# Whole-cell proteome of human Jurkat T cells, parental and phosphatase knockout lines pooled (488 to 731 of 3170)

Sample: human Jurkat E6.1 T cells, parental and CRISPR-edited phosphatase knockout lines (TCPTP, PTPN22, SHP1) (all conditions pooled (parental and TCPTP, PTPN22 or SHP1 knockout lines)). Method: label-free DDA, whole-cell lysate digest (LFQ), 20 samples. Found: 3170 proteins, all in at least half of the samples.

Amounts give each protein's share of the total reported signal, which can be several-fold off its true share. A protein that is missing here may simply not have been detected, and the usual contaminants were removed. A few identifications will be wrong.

rank	gene	abundance (%)
488	RPL32	0.04
489	SSB	0.04
490	CHD4	0.04
491	GARS1	0.04
492	ATP5PO	0.04
493	CAD	0.04
494	SLC25A6	0.04
495	ARPC1B	0.04
496	STRAP	0.04
497	TRAP1	0.04
498	PFDN5	0.04
499	MYO1G	0.04
500	HSD17B10	0.04
501	MACROH2A1	0.039
502	DPYSL2	0.039
503	TARS1	0.039
504	HADH	0.039
505	RAB5C	0.039
506	VARS1	0.039
507	GNAI2	0.039
508	HSD17B4	0.039
509	SRSF9	0.039
510	B2M	0.039
511	NHERF1	0.039
512	FUBP1	0.039
513	PSMC2	0.039
514	DEK	0.039
515	NUMA1	0.039
516	DARS1	0.038
517	DHX15	0.038
518	COPE	0.038
519	DLD	0.038
520	TRIM28	0.038
521	RTCB	0.038
522	ADH5	0.038
523	ARPC2	0.038
524	UBE2D3/UBE2D2	0.038
525	PFDN4	0.037
526	SLC3A2	0.037
527	RBM39	0.037
528	SH2D1A	0.037
529	GAMT	0.037
530	TMPO	0.037
531	FKBP3	0.037
532	SEPTIN7	0.037
533	PSMB3	0.037
534	MTCH1	0.037
535	ELOVL5	0.037
536	LMAN2	0.037
537	SAFB	0.036
538	ADAR	0.036
539	GRAP2	0.036
540	BAG2	0.036
541	UBE2I	0.036
542	PIN1	0.036
543	SF1	0.036
544	ATP5PD	0.036
545	RAP1B/RAP1BL	0.036
546	CDK5RAP2	0.036
547	TYMS	0.036
548	PAK2	0.035
549	VBP1	0.035
550	GMFG	0.035
551	CCAR2	0.035
552	PSMD11	0.035
553	EIF4A2	0.035
554	CYRIB	0.035
555	FEN1	0.035
556	CYB5B	0.035
557	LUC7L2	0.035
558	GLO1	0.035
559	TBCB	0.035
560	CIRBP	0.035
561	G6PD	0.035
562	SNRNP70	0.035
563	TARDBP	0.035
564	MCM5	0.034
565	SARNP	0.034
566	RBBP7	0.034
567	PABPN1/BCL2L2	0.034
568	EWSR1	0.034
569	DYNC1H1	0.034
570	SF3A3	0.034
571	CYCS	0.034
572	RNH1	0.034
573	ME2	0.034
574	LCK	0.034
575	PRPS2	0.034
576	BLMH	0.034
577	RTN4	0.034
578	TOP1	0.034
579	PSMC1	0.034
580	SND1	0.034
581	SF3A1	0.034
582	IARS1	0.033
583	PSMB8	0.033
584	NAP1L4	0.033
585	EIF3G	0.033
586	ELOB	0.033
587	SAR1A	0.033
588	STOML2	0.033
589	FAM162A	0.033
590	SF3B2	0.033
591	SAE1	0.033
592	KPNA4	0.033
593	SNRPA1	0.033
594	HTATSF1	0.033
595	SUGT1	0.033
596	LMAN1	0.032
597	ENSA	0.032
598	ADSL	0.032
599	LPXN	0.032
600	LSM4	0.032
601	EFTUD2	0.032
602	BUB3	0.032
603	CD3E	0.032
604	CNDP2	0.032
605	ERP29	0.032
606	EIF3A	0.032
607	GRB2	0.032
608	PSMB7	0.032
609	BSG	0.032
610	PUF60	0.032
611	NEDD8	0.031
612	NUDT5	0.031
613	AARS1	0.031
614	CHORDC1	0.031
615	UGGT1	0.031
616	RPS11	0.031
617	LMNB2	0.031
618	PFDN6	0.031
619	MT-CO2	0.031
620	VPS28	0.031
621	EPRS1	0.031
622	COX4I1	0.031
623	RPL29	0.031
624	EIF6	0.031
625	DNAJB1	0.031
626	RPL37A	0.031
627	PSMC4	0.031
628	EIF3L	0.031
629	ACAT2	0.031
630	DCTN2	0.031
631	MAPK1	0.031
632	CTPS1	0.031
633	SH3BGRL	0.031
634	MTREX	0.03
635	EIF4G1	0.03
636	TNPO1	0.03
637	PGLS	0.03
638	SNRNP200	0.03
639	PRPF8	0.03
640	TXNDC17	0.03
641	PPM1G	0.03
642	HYOU1	0.03
643	RBM14	0.03
644	SRI	0.03
645	CBX5	0.03
646	RPS23	0.03
647	MAT2B	0.03
648	RPA1	0.03
649	LSM8	0.03
650	BID	0.03
651	DDX6	0.03
652	EDF1	0.03
653	DDX1	0.03
654	SSBP1	0.03
655	TRMT112	0.029
656	DDOST	0.029
657	PDCD5	0.029
658	CAPN1	0.029
659	RAP1GDS1	0.029
660	ATP1A1	0.029
661	TIMM13	0.029
662	SRM	0.029
663	PSIP1	0.029
664	HIP1R	0.029
665	RNASEH2C	0.029
666	AP2B1	0.029
667	HLA-A	0.029
668	TFRC	0.029
669	EIF3J	0.029
670	RANGAP1	0.029
671	ACADM	0.029
672	SRRM1	0.029
673	UBQLN1	0.029
674	MYCBP	0.029
675	COTL1	0.029
676	RPA3	0.029
677	TOP2A	0.029
678	MARS1	0.028
679	AIP	0.028
680	TMEM109	0.028
681	ATP5ME	0.028
682	ACTR1A	0.028
683	NAPA	0.028
684	HSPA1B/HSPA1A	0.028
685	TTC27	0.028
686	EIF2S2	0.028
687	NPM3	0.028
688	SEC22B	0.028
689	SRRT	0.028
690	RPN2	0.028
691	DDB1	0.028
692	COPB1	0.028
693	PSMB5	0.028
694	RAD23B	0.028
695	PDS5B	0.027
696	HADHA	0.027
697	BCAS2	0.027
698	EIF3D	0.027
699	SMAP	0.027
700	SEPTIN2	0.027
701	CKS1B	0.027
702	CAPNS1	0.027
703	GLRX3	0.027
704	ARPC3	0.027
705	FAM98B	0.027
706	ESYT1	0.027
707	OSTF1	0.027
708	SURF4	0.027
709	PLCG1	0.027
710	TMED10	0.027
711	IDH3A	0.027
712	LEF1	0.026
713	ATL3	0.026
714	LSM5	0.026
715	EIF5	0.026
716	TPP2	0.026
717	LARS1	0.026
718	PPP6R1	0.026
719	TMED9	0.026
720	GLOD4	0.026
721	SEPTIN1	0.026
722	PRKDC	0.026
723	XPO5	0.026
724	EIF3E	0.026
725	PGM2	0.026
726	XAB2	0.026
727	ENO2	0.026
728	HP1BP3	0.026
729	A0A1W2PNV4	0.026
730	LTA4H	0.026
731	ACTN1	0.026